**Staphylococcus aureus 1-phosphatidylinositol phosphodiesterase (plc)**

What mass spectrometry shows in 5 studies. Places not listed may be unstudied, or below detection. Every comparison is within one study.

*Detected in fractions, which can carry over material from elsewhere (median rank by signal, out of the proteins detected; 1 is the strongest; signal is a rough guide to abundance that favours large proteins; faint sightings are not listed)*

* cultured cells, culture medium  rank 89 of 620 (3 studies, 32 to 160)

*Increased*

* cells of Staphylococcus aureus USA300 LAC grown in TSB | 16 h vs 3 h of growth | 2-fold (n=4)
* secreted proteins from Staphylococcus aureus USA300 LAC cultures grown in TSB | 6 h vs 3 h of growth | 7.2-fold (n=4)
* secreted proteins from Staphylococcus aureus USA300 LAC cultures grown in TSB | 16 h vs 3 h of growth | 3.6-fold (n=4)
* Staphylococcus aureus JE2 (MRSA) cultures grown on agar | growth in milk vs growth on bovine serum | 3.1-fold (n=5)

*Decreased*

* secreted proteins (TCA-precipitated culture supernatant) of Staphylococcus aureus USA300 LAC grown in TSB for 15 h | xdrA mutant vs wild type, stationary phase (15 h) | 1.6-fold (n=3)
* Staphylococcus aureus NCTC 8325 cultures in stationary growth phase | 3.13 µM I16 vs DMSO, stationary phase | quantified only in DMSO stationary (n=3)
* Staphylococcus aureus JE2 (MRSA) cultures grown on agar | growth on bovine serum vs growth on BHI | 6.9-fold (n=5)
* Staphylococcus aureus JE2 (MRSA) cultures grown on agar | growth in milk vs growth on BHI | 1.8-fold (n=5)